## Spliceosome-associated protein CWC27 homolog (CWC27), Homo sapiens (entries 1 to 259 of 518)

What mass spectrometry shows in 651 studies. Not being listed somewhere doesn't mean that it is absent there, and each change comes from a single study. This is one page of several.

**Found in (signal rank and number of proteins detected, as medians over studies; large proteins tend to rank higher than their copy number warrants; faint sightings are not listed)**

* stem cell-derived cerebral organoids — rank 930 of 5600 (1 study)
* PL-21 cells — rank 1000 of 5700 (1 study)
* T-ALL cells — rank 1200 of 7500 (1 study)
* KM12L4a cells — rank 1100 of 5600 (1 study)
* PLB-985 cells — rank 1100 of 5900 (1 study)
* head and neck squamous cell carcinoma tumor — rank 1500 of 9200 (1 study)
* SKM-1 cells — rank 1200 of 6000 (1 study)
* SIG-M5 cells — rank 1200 of 5800 (1 study)
* KG-1a cells — rank 1300 of 6000 (1 study)
* RS4;11 cells — rank 1300 of 5800 (1 study)
* BeWo b30 cells — rank 1100 of 4000 (1 study)
* mammary epithelial and breast cancer cell lines — rank 1100 of 4300 (1 study)
* HEL92.1.7 cells — rank 1300 of 5800 (1 study)
* OCI-AML5 cells — rank 1400 of 5900 (1 study)
* K029A cells — rank 1400 of 6300 (1 study)
* U937 cells — rank 1400 of 5800 (5 studies, 1100 to 2000)
* TIG-3 cells — rank 1500 of 6700 (1 study)
* telencephalic organoids — rank 1400 of 5900 (1 study)
* KG-1 cells — rank 1500 of 6000 (1 study)
* OCI-AML2 cells — rank 1400 of 5200 (2 studies, 1000 to 1700)
* Mono-Mac-6 cells — rank 1500 of 6000 (1 study)
* EOL-1 cells — rank 1500 of 5900 (1 study)
* MM6 cells — rank 1500 of 5900 (1 study)
* neuroblastoma cells — rank 820 of 1600 (1 study)
* EBC-1 cells — rank 1500 of 5000 (2 studies, 1200 to 1700)
* OVCAR-8 cells — rank 1600 of 6000 (3 studies, 1300 to 2700)
* fibroblasts (Homo sapiens with human cytomegalovirus) — rank 1700 of 6600 (1 study)
* SEM cells — rank 2000 of 8100 (1 study)
* SD-1 cells — rank 1700 of 5700 (1 study)
* induced pluripotent stem cells — rank 1900 of 7300 (17 studies, middle half 1700 to 2400)
* neurons — rank 1700 of 5800 (1 study)
* SET-2 cells — rank 1800 of 5900 (1 study)
* double-positive cells — rank 1700 of 5800 (1 study)
* ML-2 cells — rank 1700 of 5800 (1 study)
* embryonic stem cells — rank 1900 of 7100 (6 studies, 1200 to 2900)
* RC-K8 cells — rank 2100 of 7800 (1 study)
* renal proximal tubular epithelial cells — rank 2000 of 7500 (1 study)
* Flp-In T-REx 293 cells — rank 2100 of 8300 (1 study)
* CD4+ T cells — rank 2100 of 7700 (2 studies, 2000 to 2100)
* cultured breast cell line — rank 2000 of 6900 (1 study)
* Kasumi-1 cells — rank 1500 of 4200 (3 studies, 1400 to 1700)
* MD55A3 cells — rank 2100 of 7700 (1 study)
* 293T cells (Homo sapiens with Severe acute respiratory syndrome coronavirus 2) — rank 2100 of 7600 (1 study)
* U1 cells (Homo sapiens with Human immunodeficiency virus 1) — rank 1900 of 6400 (1 study)
* NALM-6 cells — rank 2200 of 8100 (1 study)
* ME-1 cells — rank 1800 of 5800 (1 study)
* mammary xenograft tumor (Homo sapiens with Mus musculus) — rank 2200 of 8100 (1 study)
* HUVEC-CS cells — rank 1900 of 5900 (1 study)
* renal proximal tubular epithelial cells (Homo sapiens with BK polyomavirus) — rank 2200 of 7500 (1 study)
* Ramos cells — rank 2000 of 6600 (3 studies, 1600 to 3200)
* 293T cells — rank 2200 of 7600 (1 study)
* WPMY-1 cells — rank 1400 of 3100 (1 study)
* UT-7 cells — rank 2000 of 5900 (1 study)
* RPMI-8226 cells — rank 2100 of 6200 (2 studies, 1800 to 2300)
* Flp-In 293 cells — rank 2300 of 7700 (1 study)
* iPSC-derived cardiac cells — rank 2200 of 6800 (1 study)
* Merkel cell carcinoma xenograft tumor (Homo sapiens with Mus musculus) — rank 2700 of 11000 (1 study)
* CD34+ hematopoietic stem/progenitor cells — rank 2200 of 7000 (1 study)
* KBM-7 cells — rank 2300 of 7500 (1 study)
* HK-2 cells — rank 1800 of 4600 (2 studies, 1600 to 2000)
* CHLA-266 cells — rank 1400 of 2700 (1 study)
* THP-1 cells — rank 2100 of 5900 (12 studies, middle half 1500 to 2600)
* HL-60 cells — rank 2100 of 5700 (3 studies, 1900 to 2600)
* U2OS cells — rank 2200 of 6400 (15 studies, middle half 1800 to 3200)
* fibroblasts (Homo sapiens with Human betaherpesvirus 5) — rank 2300 of 6900 (1 study)
* OCI-Ly1 cells — rank 2400 of 7900 (1 study)
* Jurkat cells — rank 2200 of 6500 (14 studies, middle half 1800 to 2600)
* PANC-1 cells — rank 2300 of 7200 (4 studies, 1200 to 3500)
* neural stem cells — rank 2500 of 8400 (2 studies, 1200 to 3800)
* LM3 cells — rank 2000 of 5300 (1 study)
* IMR-32 cells — rank 1600 of 3200 (1 study)
* DAOY cells — rank 2100 of 5900 (2 studies, 2000 to 2300)
* osteosarcoma cells — rank 2400 of 7100 (1 study)
* iPSC-derived cardiomyocyte differentiation culture — rank 1800 of 4400 (1 study)
* HLE-B3 cells — rank 1900 of 4600 (1 study)
* RKO cells — rank 2300 of 6500 (6 studies, 1600 to 2800)
* MOLM-13 cells — rank 2200 of 5800 (3 studies, 1400 to 3600)
* embryoid bodies — rank 2400 of 7200 (1 study)
* H1299 cells — rank 2400 of 7300 (3 studies, 2400 to 3200)
* MEL202 R625G-DEG cells — rank 2500 of 7900 (1 study)
* NCI-H2030 cells — rank 2100 of 5600 (2 studies)
* SW1990 cells — rank 2400 of 7000 (1 study)
* SUM159PT cells — rank 2100 of 5600 (5 studies, 1500 to 3200)
* SK-MEL-239 cells — rank 1900 of 4700 (1 study)
* Huh7 cells (Homo sapiens with Severe acute respiratory syndrome coronavirus 2) — rank 2500 of 7600 (1 study)
* OKF6/TERT1 cells — rank 1800 of 4100 (1 study)
* trophectoderm-like cells — rank 2700 of 8600 (1 study)
* HMC3 cells — rank 2600 of 8100 (2 studies, 2200 to 3000)
* SU.86.86 cells — rank 2600 of 7900 (1 study)
* neural progenitor cells — rank 2500 of 7300 (3 studies, 1400 to 3800)
* AMO-1 cells — rank 1800 of 3900 (2 studies, 1300 to 2300)
* epithelial cells — rank 1600 of 2900 (1 study)
* trophoblast stem cells — rank 1900 of 4400 (1 study)
* HT-1080 cells — rank 2400 of 6600 (4 studies, 1800 to 3100)
* pancreatic cancer cell lines — rank 1700 of 3500 (1 study)
* 1BR3-hTERT cells — rank 2500 of 7400 (1 study)
* luminal progenitor cells — rank 2200 of 5800 (1 study)
* NT2-D1 cells — rank 2000 of 4800 (1 study)
* urothelial cells — rank 2600 of 7500 (1 study)
* NB4 cells — rank 2100 of 4900 (2 studies, 1700 to 2500)
* pancreatic cancer cells — rank 2500 of 7000 (2 studies, 2000 to 3000)
* SK-MEL-2 cells — rank 2400 of 6600 (1 study)
* lymphoma cell lines — rank 2800 of 9100 (1 study)
* MOLT-4 cells — rank 2200 of 5600 (2 studies, 1600 to 2900)
* ERα-CALUX cells — rank 2100 of 4700 (1 study)
* colon cancer cells — rank 2300 of 6100 (1 study)
* RD cells (Homo sapiens with Enterovirus A71) — rank 1500 of 2600 (1 study)
* pluripotent stem cells — rank 2300 of 5600 (1 study)
* H9 embryonic stem cells — rank 2000 of 4600 (1 study)
* HEK293 cells — rank 2500 of 6800 (36 studies, middle half 2000 to 3000)
* NCI-H1568 cells — rank 2600 of 7200 (1 study)
* lentoid bodies — rank 2800 of 8700 (1 study)
* VM-Cub-1 cells — rank 1500 of 2400 (1 study)
* LM2 cells — rank 2600 of 7400 (1 study)
* SK-MEL-147 cells — rank 2700 of 8000 (1 study)
* urothelial cells (Homo sapiens with BK polyomavirus) — rank 2600 of 7500 (1 study)
* mobilized peripheral blood CD34+ cells — rank 2800 of 8300 (1 study)
* HBLAK cells — rank 1500 of 2400 (1 study)
* HFFF-TERT fibroblasts (Homo sapiens with Human betaherpesvirus 5) — rank 2600 of 7000 (2 studies, 1700 to 3500)
* HEK293T cells — rank 2300 of 5800 (33 studies, middle half 2000 to 3000)
* GP2d cells — rank 2400 of 6200 (1 study)
* SW480 and SW620 cells — rank 1900 of 3700 (1 study)
* iPSC-derived neural cells — rank 2800 of 8300 (1 study)
* SCC-25 cells — rank 1800 of 3300 (1 study)
* KM12 cells — rank 2600 of 6700 (1 study)
* 1321N1 cells — rank 3200 of 11000 (1 study)
* KCNR cells — rank 2900 of 8700 (1 study)
* peripheral blood mononuclear cells — rank 2500 of 6100 (4 studies, 2300 to 4200)
* peripheral blood AML blasts — rank 2300 of 5500 (1 study)
* SK-OV-3 cells — rank 2000 of 3900 (1 study)
* Ishikawa cells — rank 2300 of 5400 (2 studies, 2200 to 2500)
* T2 cells — rank 2200 of 4700 (1 study)
* GAMG cells — rank 2700 of 7000 (2 studies, 2600 to 2800)
* Mast97 cells — rank 3000 of 8700 (1 study)
* endometrium — rank 2000 of 4000 (1 study)
* HaCaT cells (Homo sapiens with Human alphaherpesvirus 1) — rank 2400 of 5800 (1 study)
* MAST109 cells — rank 3000 of 8700 (1 study)
* leukemic stem/progenitor cells — rank 2800 of 7800 (1 study)
* LP-1 cells — rank 2900 of 8100 (1 study)
* A1847 cells — rank 2100 of 4400 (1 study)
* giant cell tumor of bone cells — rank 2700 of 7000 (1 study)
* fibroblasts (Homo sapiens with Murine respirovirus) — rank 2800 of 7300 (1 study)
* H441 cells — rank 2800 of 7700 (2 studies, 2000 to 3700)
* iPSC-derived neuronal cells — rank 2800 of 7600 (1 study)
* HaCaT cells — rank 3000 of 8400 (3 studies, 2600 to 3900)
* MV4-11 cells — rank 2600 of 6300 (6 studies, 1500 to 3100)
* OCI-AML3 cells — rank 2100 of 4300 (3 studies, 1100 to 2400)
* iPSC-derived astrocytes (Homo sapiens with JC polyomavirus) — rank 2800 of 7600 (1 study)
* HSC-6 cells — rank 1900 of 3200 (1 study)
* pericytes (Homo sapiens with Human immunodeficiency virus 1 with Severe acute respiratory syndrome coronavirus 2) — rank 2600 of 6500 (1 study)
* T-REx-293 cells — rank 2800 of 7100 (2 studies, 2000 to 3600)
* skeletal muscle fibers — rank 1900 of 3200 (1 study)
* K562 cells — rank 2600 of 6000 (20 studies, middle half 2100 to 2800)
* SH-SY5Y cells — rank 2900 of 7500 (13 studies, middle half 2600 to 3900)
* H1975 cells — rank 1800 of 3000 (1 study)
* ChiPS4 cells — rank 2100 of 3900 (1 study)
* SW620 cells — rank 2700 of 6700 (4 studies, 2000 to 4700)
* cerebral organoids — rank 2600 of 6100 (7 studies, 1300 to 3700)
* KYSE-270 cells — rank 3000 of 8300 (1 study)
* AML cells — rank 2600 of 5800 (4 studies, 1700 to 3600)
* HCT116 cells — rank 2500 of 5400 (28 studies, middle half 2000 to 3000)
* pericytes (Homo sapiens with Severe acute respiratory syndrome coronavirus 2) — rank 2700 of 6500 (1 study)
* DLD-1 cells — rank 2400 of 5200 (6 studies, 1300 to 3800)
* A549 cells (Homo sapiens with Influenza A virus) — rank 3100 of 8600 (3 studies, 3000 to 4000)
* soleus muscle — rank 2500 of 5800 (1 study)
* NB1 cells — rank 3100 of 8300 (2 studies, 2000 to 4100)
* endothelial colony forming cells — rank 3100 of 8300 (1 study)
* Ewing sarcoma cells — rank 2900 of 7300 (1 study)
* SCaBER cells — rank 2500 of 5400 (1 study)
* iPSC-derived cardiomyocytes — rank 2700 of 6200 (3 studies, 2500 to 3200)
* GSC456 glioblastoma stem cells — rank 2800 of 7000 (1 study)
* iPSC-derived neurons — rank 2900 of 7400 (4 studies, 1900 to 3900)
* hESC-derived organoids — rank 2900 of 7200 (1 study)
* HMEC-1 cells — rank 2000 of 3300 (1 study)
* NCI-H292 cells — rank 2600 of 6000 (1 study)
* MDA-MB-231 cells — rank 2600 of 5800 (20 studies, middle half 2000 to 3300)
* AML blasts — rank 2600 of 5800 (2 studies, 2400 to 2800)
* iPS cells — rank 2100 of 3800 (4 studies, 1500 to 3300)
* MCF-7 cells — rank 2800 of 6700 (18 studies, middle half 2700 to 3300)
* ARPE-19 cells — rank 3200 of 8300 (1 study)
* OPM-2 cells — rank 3100 of 8100 (1 study)
* myotubes — rank 2400 of 4800 (1 study)
* hematopoietic stem cells — rank 2000 of 3500 (1 study)
* choroid plexus organoids — rank 2800 of 6300 (1 study)
* A375 cells — rank 2700 of 6100 (11 studies, middle half 2400 to 2900)
* A549 cells (Homo sapiens with Human adenovirus C serotype 5) — rank 2600 of 5600 (1 study)
* H460 cells — rank 2400 of 4800 (2 studies, 1700 to 3100)
* HFFF-TERT fibroblasts (Homo sapiens with human cytomegalovirus) — rank 2700 of 5800 (1 study)
* MDA-MB-231-LM2 cells — rank 2600 of 5600 (1 study)
* bone marrow mesenchymal stem cells — rank 3000 of 7100 (1 study)
* intermediate monocytes — rank 2300 of 4100 (1 study)
* VL-17A cells — rank 2800 of 6100 (1 study)
* BLM cells — rank 3100 of 7700 (1 study)
* hTERT RPE-1 cells — rank 3100 of 7800 (2 studies, 2500 to 3800)
* OV81.2 cells — rank 3000 of 7200 (1 study)
* PSN1 cells — rank 3400 of 8900 (1 study)
* patient-derived glioblastoma cells — rank 2300 of 4100 (1 study)
* TT cells — rank 3200 of 8100 (1 study)
* cultured cancer cells — rank 3300 of 8300 (1 study)
* BT-549 cells — rank 3000 of 7000 (3 studies, 2200 to 3500)
* iPSC-derived macrophages — rank 3400 of 9100 (1 study)
* A2780 cells — rank 2800 of 6100 (4 studies, 840 to 3300)
* acute myeloid leukemia cells — rank 2400 of 4300 (1 study)
* Calu-3 cells (Homo sapiens with Severe acute respiratory syndrome coronavirus 2) — rank 3100 of 7400 (3 studies, 2800 to 4000)
* N/TERT-1 keratinocytes — rank 3000 of 6900 (1 study)
* imBMEP-A cells — rank 2100 of 3500 (1 study)
* MEG-01 cells — rank 3100 of 7300 (2 studies, 2800 to 3400)
* MFM223 and MDA-MB-231 cells — rank 3000 of 6900 (1 study)
* SW480 cells — rank 3200 of 7900 (5 studies, 2000 to 4700)
* BT40 cells — rank 2500 of 4600 (1 study)
* EA.hy926 cells — rank 3200 of 7900 (2 studies, 2700 to 3800)
* NCI-H1975 cells — rank 3300 of 7900 (1 study)
* EGI-1 cells — rank 2800 of 5800 (1 study)
* MCF7 and T47D cells — rank 3200 of 7400 (1 study)
* HT-29 cells — rank 3300 of 8300 (4 studies, 1500 to 4200)
* glioblastoma cells — rank 3100 of 7200 (3 studies, 1900 to 5000)
* BT-20 cells — rank 3300 of 8100 (1 study)
* MM.1S cells — rank 2900 of 6400 (6 studies, 1600 to 3400)
* Hs 578T cells — rank 2800 of 5600 (2 studies, 2600 to 3000)
* JHOC-5 cells — rank 3100 of 6900 (2 studies, 2700 to 3500)
* NCI-H1650 cells — rank 2100 of 3300 (1 study)
* LX-2 cells — rank 3200 of 7300 (2 studies, 2700 to 3600)
* Huh7 cells — rank 3200 of 7400 (9 studies, middle half 2500 to 3600)
* medulla oblongata — rank 2000 of 2900 (1 study)
* HEK293 Flp-In cells — rank 3400 of 8400 (1 study)
* SW1463 cells — rank 3400 of 8600 (1 study)
* skin fibroblasts — rank 2600 of 5000 (4 studies, 890 to 3400)
* CD34+ bone marrow cells — rank 2400 of 4100 (1 study)
* PC-3 cells — rank 3100 of 7000 (6 studies, 2700 to 3500)
* Huh7 xenograft tumor (Homo sapiens with Mus musculus) — rank 2500 of 4400 (1 study)
* Caco-2 cells (Homo sapiens with Severe acute respiratory syndrome coronavirus 2) — rank 2700 of 5100 (4 studies, 1600 to 3100)
* ovarian clear cell carcinoma cells — rank 2900 of 6100 (1 study)
* PNT1A cells — rank 2700 of 5300 (1 study)
* WM239A cells — rank 3200 of 7200 (1 study)
* TEX cells — rank 3100 of 6800 (1 study)
* HMy2.C1R cells — rank 3300 of 7700 (1 study)
* MIA PaCa-2 cells — rank 2900 of 6100 (8 studies, middle half 2400 to 3300)
* naive pluripotent stem cells — rank 2500 of 4300 (1 study)
* COR-L24 cells — rank 3500 of 8500 (1 study)
* HepG2 cells — rank 3200 of 7200 (15 studies, middle half 2900 to 3500)
* regulatory T cells — rank 2100 of 3100 (1 study)
* AsPC-1 cells — rank 2800 of 5300 (2 studies, 2200 to 3300)
* AC16 cells — rank 3100 of 6500 (2 studies, 2900 to 3200)
* HAP1 cells — rank 3200 of 7100 (9 studies, middle half 2500 to 4000)
* peripheral blood leukemia cells — rank 2900 of 5600 (3 studies, 2500 to 2900)
* HBEC3-KT cells — rank 2600 of 4600 (1 study)
* A375R cells — rank 2900 of 5600 (1 study)
* pancreatic duct-like organoids — rank 2800 of 5200 (2 studies, 2600 to 2900)
* MUTZ-3 cells — rank 2500 of 4200 (1 study)
* naive T cells — rank 2800 of 5400 (1 study)
* 22Rv1 cells — rank 2800 of 5200 (7 studies, 1800 to 3400)
* mesenchymal stem cells — rank 3200 of 6900 (2 studies, 2800 to 3700)
* iPSC-derived myoblasts — rank 3000 of 5700 (1 study)
* SK-N-BE(2) cells — rank 3200 of 6600 (2 studies, 2600 to 3700)
* kidney organoids — rank 2300 of 3500 (1 study)
* SNU-387 cells — rank 3100 of 6300 (2 studies, 2800 to 3500)
* metastatic pancreatic ductal adenocarcinoma tumor — rank 3300 of 7000 (1 study)
* HFFF-TERT fibroblasts — rank 3300 of 6900 (2 studies, 2700 to 3900)
* cholangiocytes — rank 3500 of 7500 (1 study)